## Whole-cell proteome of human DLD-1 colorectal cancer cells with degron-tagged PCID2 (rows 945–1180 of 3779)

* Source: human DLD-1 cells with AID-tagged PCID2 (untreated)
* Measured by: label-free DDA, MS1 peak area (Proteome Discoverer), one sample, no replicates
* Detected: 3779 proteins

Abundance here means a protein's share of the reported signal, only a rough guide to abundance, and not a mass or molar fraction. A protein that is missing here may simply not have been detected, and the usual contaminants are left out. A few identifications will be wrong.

* CHERP, Calcium homeostasis endoplasmic reticulum protein [Q8IWX8]: 0.014%
* STUB1, E3 ubiquitin-protein ligase CHIP [Q9UNE7]: 0.014%
* EIF3M, Eukaryotic translation initiation factor 3 subunit M [Q7L2H7]: 0.014%
* ECPAS, Proteasome adapter and scaffold protein ECM29 [Q5VYK3]: 0.014%
* DYNC1LI1, Cytoplasmic dynein 1 light intermediate chain 1 [Q9Y6G9]: 0.014%
* NSDHL, Sterol-4-alpha-carboxylate 3-dehydrogenase, decarboxylating [Q15738]: 0.014%
* DYNLL1, Dynein light chain 1, cytoplasmic [P63167]: 0.014%
* H1-3, Histone H1.3 [P16402]: 0.013%
* UBA2, SUMO-activating enzyme subunit 2 [Q9UBT2]: 0.013%
* DDX18, ATP-dependent RNA helicase DDX18 [Q9NVP1]: 0.013%
* CMPK1, UMP-CMP kinase [P30085]: 0.013%
* SRSF11, Serine/arginine-rich splicing factor 11 [Q05519]: 0.013%
* PABPN1, Polyadenylate-binding protein 2 [Q86U42]: 0.013%
* SON, Protein SON [P18583]: 0.013%
* UMPS, Uridine 5'-monophosphate synthase [P11172]: 0.013%
* PFDN2, Prefoldin subunit 2 [Q9UHV9]: 0.013%
* NDUFA8, NADH dehydrogenase [ubiquinone] 1 alpha subcomplex subunit 8 [P51970]: 0.013%
* ADGRE5, Adhesion G protein-coupled receptor E5 [P48960]: 0.013%
* MVP, Major vault protein [Q14764]: 0.013%
* OPA1, Dynamin-like GTPase OPA1, mitochondrial [O60313]: 0.013%
* VASP, Vasodilator-stimulated phosphoprotein [P50552]: 0.013%
* SCARB2, Lysosome membrane protein 2 [Q14108]: 0.013%
* CFL2, Cofilin-2 [Q9Y281]: 0.013%
* EDC4, Enhancer of mRNA-decapping protein 4 [Q6P2E9]: 0.013%
* GDA, Guanine deaminase [Q9Y2T3]: 0.013%
* SMARCA5, SWI/SNF-related matrix-associated actin-dependent regulator of chromatin subfamily A member 5 [O60264]: 0.013%
* SEC23B, Protein transport protein Sec23B [Q15437]: 0.013%
* NCAPH, Condensin complex subunit 2 [Q15003]: 0.013%
* PLOD3, Multifunctional procollagen lysine hydroxylase and glycosyltransferase LH3 [O60568]: 0.013%
* SUCLG1, Succinate--CoA ligase [ADP/GDP-forming] subunit alpha, mitochondrial [P53597]: 0.013%
* FHL2, Four and a half LIM domains protein 2 [Q14192]: 0.013%
* ARPC5, Actin-related protein 2/3 complex subunit 5 [O15511]: 0.013%
* PDCD5, Programmed cell death protein 5 [O14737]: 0.013%
* NCBP1, Nuclear cap-binding protein subunit 1 [Q09161]: 0.013%
* DCTN1, Dynactin subunit 1 [Q14203]: 0.013%
* NDUFV1, NADH dehydrogenase [ubiquinone] flavoprotein 1, mitochondrial [P49821]: 0.013%
* ITGA2, Integrin alpha-2 [P17301]: 0.013%
* LMAN2, Vesicular integral-membrane protein VIP36 [Q12907]: 0.013%
* OTUB1, Ubiquitin thioesterase OTUB1 [Q96FW1]: 0.013%
* SMS, Spermine synthase [P52788]: 0.013%
* POLR2B, DNA-directed RNA polymerase II subunit RPB2 [P30876]: 0.013%
* SLC16A1, Monocarboxylate transporter 1 [P53985]: 0.013%
* RPA2, Replication protein A 32 kDa subunit [P15927]: 0.013%
* TMED9, Transmembrane emp24 domain-containing protein 9 [Q9BVK6]: 0.013%
* SAP18, Histone deacetylase complex subunit SAP18 [O00422]: 0.013%
* PGLS, 6-phosphogluconolactonase [O95336]: 0.013%
* SNRPC, U1 small nuclear ribonucleoprotein C [P09234]: 0.013%
* RNPS1, RNA-binding protein with serine-rich domain 1 [Q15287]: 0.013%
* DNAJC9, DnaJ homolog subfamily C member 9 [Q8WXX5]: 0.013%
* EMC1, ER membrane protein complex subunit 1 [Q8N766]: 0.013%
* CD59, CD59 glycoprotein [P13987]: 0.012%
* HNRNPUL1, Heterogeneous nuclear ribonucleoprotein U-like protein 1 [Q9BUJ2]: 0.012%
* CLPP, ATP-dependent Clp protease proteolytic subunit, mitochondrial [Q16740]: 0.012%
* DHCR7, 7-dehydrocholesterol reductase [Q9UBM7]: 0.012%
* PPT1, Palmitoyl-protein thioesterase 1 [P50897]: 0.012%
* TPM1, Tropomyosin alpha-1 chain [P09493]: 0.012%
* UROD, Uroporphyrinogen decarboxylase [P06132]: 0.012%
* ZMPSTE24, CAAX prenyl protease 1 homolog [O75844]: 0.012%
* PNN, Pinin [Q9H307]: 0.012%
* ADD3, Gamma-adducin [Q9UEY8]: 0.012%
* FAF2, FAS-associated factor 2 [Q96CS3]: 0.012%
* CSTF2, Cleavage stimulation factor subunit 2 [P33240]: 0.012%
* ABHD11, sn-1-specific diacylglycerol lipase ABHD11 [Q8NFV4]: 0.012%
* PTRH2, Peptidyl-tRNA hydrolase 2, mitochondrial [Q9Y3E5]: 0.012%
* ATP5ME, ATP synthase F(0) complex subunit e, mitochondrial [P56385]: 0.012%
* FUCA2, Plasma alpha-L-fucosidase [Q9BTY2]: 0.012%
* STMN1, Stathmin [P16949]: 0.012%
* GORASP2, Golgi reassembly-stacking protein 2 [Q9H8Y8]: 0.012%
* SRSF2, Serine/arginine-rich splicing factor 2 [Q01130]: 0.012%
* HARS1, Histidine--tRNA ligase, cytoplasmic [P12081]: 0.012%
* RRP1B, Ribosomal RNA processing protein 1 homolog B [Q14684]: 0.012%
* STT3B, Dolichyl-diphosphooligosaccharide--protein glycosyltransferase subunit STT3B [Q8TCJ2]: 0.012%
* UQCRH, Cytochrome b-c1 complex subunit 6, mitochondrial [P07919]: 0.012%
* SPR, Sepiapterin reductase [P35270]: 0.012%
* MRTO4, mRNA turnover protein 4 homolog [Q9UKD2]: 0.012%
* TRMT10C, tRNA methyltransferase 10 homolog C [Q7L0Y3]: 0.012%
* CHORDC1, Cysteine and histidine-rich domain-containing protein 1 [Q9UHD1]: 0.012%
* ZYX, Zyxin [Q15942]: 0.012%
* SHMT1, Serine hydroxymethyltransferase, cytosolic [P34896]: 0.012%
* SPINT2, Kunitz-type protease inhibitor 2 [O43291]: 0.012%
* TM9SF3, Transmembrane 9 superfamily member 3 [Q9HD45]: 0.012%
* UBAP2L, Ubiquitin-associated protein 2-like [Q14157]: 0.012%
* ZC3HAV1, Zinc finger CCCH-type antiviral protein 1 [Q7Z2W4]: 0.012%
* ACOT9, Acyl-coenzyme A thioesterase 9, mitochondrial [Q9Y305]: 0.012%
* PRKRA, Interferon-inducible double-stranded RNA-dependent protein kinase activator A [O75569]: 0.012%
* SGTA, Small glutamine-rich tetratricopeptide repeat-containing protein alpha [O43765]: 0.012%
* NPM3, Nucleoplasmin-3 [O75607]: 0.012%
* DLAT, Dihydrolipoyllysine-residue acetyltransferase component of pyruvate dehydrogenase complex, mitochondrial [P10515]: 0.012%
* TMEM33, Transmembrane protein 33 [P57088]: 0.012%
* HK2, Hexokinase-2 [P52789]: 0.012%
* AFG3L2, Mitochondrial inner membrane m-AAA protease component AFG3L2 [Q9Y4W6]: 0.012%
* SF3B5, Splicing factor 3B subunit 5 [Q9BWJ5]: 0.012%
* ABCD3, ATP-binding cassette sub-family D member 3 [P28288]: 0.012%
* NUP155, Nuclear pore complex protein Nup155 [O75694]: 0.012%
* PAPSS1, Bifunctional 3'-phosphoadenosine 5'-phosphosulfate synthase 1 [O43252]: 0.012%
* TBL3, Transducin beta-like protein 3 [Q12788]: 0.012%
* GCHFR, GTP cyclohydrolase 1 feedback regulatory protein [P30047]: 0.012%
* CTBP2, C-terminal-binding protein 2 [P56545]: 0.012%
* F11R, Junctional adhesion molecule A [Q9Y624]: 0.012%
* OCIAD1, OCIA domain-containing protein 1 [Q9NX40]: 0.012%
* CHD4, Chromodomain-helicase-DNA-binding protein 4 [Q14839]: 0.012%
* EDF1, Endothelial differentiation-related factor 1 [O60869]: 0.012%
* GSS, Glutathione synthetase [P48637]: 0.012%
* STXBP2, Syntaxin-binding protein 2 [Q15833]: 0.012%
* RDX, Radixin [P35241]: 0.011%
* TPP1, Tripeptidyl-peptidase 1 [O14773]: 0.011%
* USP10, Ubiquitin carboxyl-terminal hydrolase 10 [Q14694]: 0.011%
* UCHL5, Ubiquitin carboxyl-terminal hydrolase isozyme L5 [Q9Y5K5]: 0.011%
* CNP, 2',3'-cyclic-nucleotide 3'-phosphodiesterase [P09543]: 0.011%
* COPS3, COP9 signalosome complex subunit 3 [Q9UNS2]: 0.011%
* DBNL, Drebrin-like protein [Q9UJU6]: 0.011%
* COTL1, Coactosin-like protein [Q14019]: 0.011%
* ANXA7, Annexin A7 [P20073]: 0.011%
* SERPINB5, Serpin B5 [P36952]: 0.011%
* PRRC1, Protein PRRC1 [Q96M27]: 0.011%
* HK1, Hexokinase-1 [P19367]: 0.011%
* SEC16A, Protein transport protein Sec16A [O15027]: 0.011%
* PCYOX1, Prenylcysteine oxidase 1 [Q9UHG3]: 0.011%
* SNW1, SNW domain-containing protein 1 [Q13573]: 0.011%
* RCN2, Reticulocalbin-2 [Q14257]: 0.011%
* LAD1, Ladinin-1 [O00515]: 0.011%
* RPA3, Replication protein A 14 kDa subunit [P35244]: 0.011%
* METAP2, Methionine aminopeptidase 2 [P50579]: 0.011%
* LSM7, U6 snRNA-associated Sm-like protein LSm7 [Q9UK45]: 0.011%
* PFDN1, Prefoldin subunit 1 [O60925]: 0.011%
* NOC2L, Nucleolar complex protein 2 homolog [Q9Y3T9]: 0.011%
* PDAP1, 28 kDa heat- and acid-stable phosphoprotein [Q13442]: 0.011%
* PLP2, Proteolipid protein 2 [Q04941]: 0.011%
* PDE12, 2',5'-phosphodiesterase 12 [Q6L8Q7]: 0.011%
* NDUFA4, Cytochrome c oxidase subunit NDUFA4 [O00483]: 0.011%
* FAM98B, Protein FAM98B [Q52LJ0]: 0.011%
* EMG1, Ribosomal RNA small subunit methyltransferase NEP1 [Q92979]: 0.011%
* ILVBL, 2-hydroxyacyl-CoA lyase 2 [A1L0T0]: 0.011%
* UBE2V1, Ubiquitin-conjugating enzyme E2 variant 1 [Q13404]: 0.011%
* NAPA, Alpha-soluble NSF attachment protein [P54920]: 0.011%
* MTHFD2, Bifunctional methylenetetrahydrofolate dehydrogenase/cyclohydrolase, mitochondrial [P13995]: 0.011%
* SNRNP70, U1 small nuclear ribonucleoprotein 70 kDa [P08621]: 0.011%
* PGM2, Phosphopentomutase [Q96G03]: 0.011%
* RAB21, Ras-related protein Rab-21 [Q9UL25]: 0.011%
* RAD50, DNA repair protein RAD50 [Q92878]: 0.011%
* ACTR1A, Alpha-centractin [P61163]: 0.011%
* SERBP1, SERPINE1 mRNA-binding protein 1 [Q8NC51]: 0.011%
* JPT2, Jupiter microtubule associated homolog 2 [Q9H910]: 0.011%
* NUMA1, Nuclear mitotic apparatus protein 1 [Q14980]: 0.011%
* H2AC21, Histone H2A type 2-B [Q8IUE6]: 0.011%
* SCRIB, Protein scribble homolog [Q14160]: 0.011%
* NDUFS2, NADH dehydrogenase [ubiquinone] iron-sulfur protein 2, mitochondrial [O75306]: 0.011%
* RAB10, Ras-related protein Rab-10 [P61026]: 0.011%
* APMAP, Adipocyte plasma membrane-associated protein [Q9HDC9]: 0.011%
* CUTA, Protein CutA [O60888]: 0.011%
* CAT, Catalase [P04040]: 0.011%
* CDV3, Protein CDV3 homolog [Q9UKY7]: 0.011%
* SSR1, Translocon-associated protein subunit alpha [P43307]: 0.011%
* PES1, Pescadillo homolog [O00541]: 0.011%
* VBP1, Prefoldin subunit 3 [P61758]: 0.011%
* LARS1, Leucine--tRNA ligase, cytoplasmic [Q9P2J5]: 0.011%
* SPCS2, Signal peptidase complex subunit 2 [Q15005]: 0.011%
* AIMP2, Aminoacyl tRNA synthase complex-interacting multifunctional protein 2 [Q13155]: 0.011%
* PRKAR2A, cAMP-dependent protein kinase type II-alpha regulatory subunit [P13861]: 0.011%
* TOR1AIP1, Torsin-1A-interacting protein 1 [Q5JTV8]: 0.011%
* AP1B1, AP-1 complex subunit beta-1 [Q10567]: 0.011%
* MAPK1, Mitogen-activated protein kinase 1 [P28482]: 0.011%
* CAPZA2, F-actin-capping protein subunit alpha-2 [P47755]: 0.011%
* AP2A2, AP-2 complex subunit alpha-2 [O94973]: 0.01%
* CD2AP, CD2-associated protein [Q9Y5K6]: 0.01%
* PSIP1, PC4 and SFRS1-interacting protein [O75475]: 0.01%
* TNS4, Tensin-4 [Q8IZW8]: 0.01%
* HEATR1, HEAT repeat-containing protein 1 [Q9H583]: 0.01%
* KPNA4, Importin subunit alpha-3 [O00629]: 0.01%
* TBCB, Tubulin-folding cofactor B [Q99426]: 0.01%
* ARL6IP5, PRA1 family protein 3 [O75915]: 0.01%
* PLS1, Plastin-1 [Q14651]: 0.01%
* FKBP2, Peptidyl-prolyl cis-trans isomerase FKBP2 [P26885]: 0.01%
* LMO7, LIM domain only protein 7 [Q8WWI1]: 0.01%
* GRWD1, Glutamate-rich WD repeat-containing protein 1 [Q9BQ67]: 0.01%
* GNL3, Guanine nucleotide-binding protein-like 3 [Q9BVP2]: 0.01%
* PCBD1, Pterin-4-alpha-carbinolamine dehydratase [P61457]: 0.01%
* DNPH1, 5-hydroxymethyl-dUMP N-hydrolase [O43598]: 0.01%
* SRP54, Signal recognition particle subunit SRP54 [P61011]: 0.01%
* MTHFD1L, Monofunctional C1-tetrahydrofolate synthase, mitochondrial [Q6UB35]: 0.01%
* ECH1, Delta(3,5)-Delta(2,4)-dienoyl-CoA isomerase, mitochondrial [Q13011]: 0.01%
* PDHA1, Pyruvate dehydrogenase E1 component subunit alpha, somatic form, mitochondrial [P08559]: 0.01%
* LSM2, U6 snRNA-associated Sm-like protein LSm2 [Q9Y333]: 0.01%
* PDCD6, Programmed cell death protein 6 [O75340]: 0.01%
* XPO5, Exportin-5 [Q9HAV4]: 0.01%
* ANP32E, Acidic leucine-rich nuclear phosphoprotein 32 family member E [Q9BTT0]: 0.01%
* SF3A2, Splicing factor 3A subunit 2 [Q15428]: 0.01%
* SAFB, Scaffold attachment factor B1 [Q15424]: 0.01%
* FLII, Protein flightless-1 homolog [Q13045]: 0.01%
* HAT1, Histone acetyltransferase type B catalytic subunit [O14929]: 0.01%
* ANP32CP, Putative uncharacterized protein ANP32CP [O43423]: 0.01%
* LAMTOR1, Ragulator complex protein LAMTOR1 [Q6IAA8]: 0.01%
* OSBP, Oxysterol-binding protein 1 [P22059]: 0.01%
* FUCA1, Tissue alpha-L-fucosidase [P04066]: 0.01%
* HSPA14, Heat shock 70 kDa protein 14 [Q0VDF9]: 0.01%
* COX6C, Cytochrome c oxidase subunit 6C [P09669]: 0.01%
* AP2A1, AP-2 complex subunit alpha-1 [O95782]: 0.0099%
* CCAR1, Cell division cycle and apoptosis regulator protein 1 [Q8IX12]: 0.0099%
* COPZ1, Coatomer subunit zeta-1 [P61923]: 0.0099%
* SORD, Sorbitol dehydrogenase [Q00796]: 0.0099%
* CARM1, Histone-arginine methyltransferase CARM1 [Q86X55]: 0.0099%
* TK1, Thymidine kinase, cytosolic [P04183]: 0.0099%
* NUP98, Nuclear pore complex protein Nup98-Nup96 [P52948]: 0.0099%
* RBM3, RNA-binding protein 3 [P98179]: 0.0098%
* SELENBP1, Methanethiol oxidase [Q13228]: 0.0098%
* ATP5IF1, ATPase inhibitor, mitochondrial [Q9UII2]: 0.0098%
* GGH, Gamma-glutamyl hydrolase [Q92820]: 0.0098%
* TMED7, Transmembrane emp24 domain-containing protein 7 [Q9Y3B3]: 0.0098%
* ILKAP, Integrin-linked kinase-associated serine/threonine phosphatase 2C [Q9H0C8]: 0.0098%
* AP1G1, AP-1 complex subunit gamma-1 [O43747]: 0.0098%
* EBNA1BP2, Probable rRNA-processing protein EBP2 [Q99848]: 0.0098%
* PRKAR1A, cAMP-dependent protein kinase type I-alpha regulatory subunit [P10644]: 0.0098%
* ELAC2, Zinc phosphodiesterase ELAC protein 2 [Q9BQ52]: 0.0098%
* ZC3H14, Zinc finger CCCH domain-containing protein 14 [Q6PJT7]: 0.0098%
* BTF3L4, Transcription factor BTF3 homolog 4 [Q96K17]: 0.0097%
* DNAJB11, DnaJ homolog subfamily B member 11 [Q9UBS4]: 0.0097%
* SCFD1, Sec1 family domain-containing protein 1 [Q8WVM8]: 0.0097%
* RAVER1, Ribonucleoprotein PTB-binding 1 [Q8IY67]: 0.0097%
* PPME1, Protein phosphatase methylesterase 1 [Q9Y570]: 0.0097%
* NUP210, Nuclear pore membrane glycoprotein 210 [Q8TEM1]: 0.0096%
* KPNA3, Importin subunit alpha-4 [O00505]: 0.0096%
* ASPH, Aspartyl/asparaginyl beta-hydroxylase [Q12797]: 0.0096%
* SNRPA1, U2 small nuclear ribonucleoprotein A' [P09661]: 0.0096%
* NAA50, N-alpha-acetyltransferase 50 [Q9GZZ1]: 0.0096%
* PPM1G, Protein phosphatase 1G [O15355]: 0.0095%
* CDK5RAP3, CDK5 regulatory subunit-associated protein 3 [Q96JB5]: 0.0095%
* MARCKS, Myristoylated alanine-rich C-kinase substrate [P29966]: 0.0095%
* RAB2A, Ras-related protein Rab-2A [P61019]: 0.0094%
* SLC25A10, Mitochondrial dicarboxylate carrier [Q9UBX3]: 0.0094%
* PGM3, Phosphoacetylglucosamine mutase [O95394]: 0.0094%
* DCTPP1, dCTP pyrophosphatase 1 [Q9H773]: 0.0094%
* PAIP1, Polyadenylate-binding protein-interacting protein 1 [Q9H074]: 0.0094%
* PCMT1, Protein-L-isoaspartate(D-aspartate) O-methyltransferase [P22061]: 0.0094%
* BIN1, Myc box-dependent-interacting protein 1 [O00499]: 0.0094%
* EIF1, Eukaryotic translation initiation factor 1 [P41567]: 0.0094%
* TBL1XR1, F-box-like/WD repeat-containing protein TBL1XR1 [Q9BZK7]: 0.0094%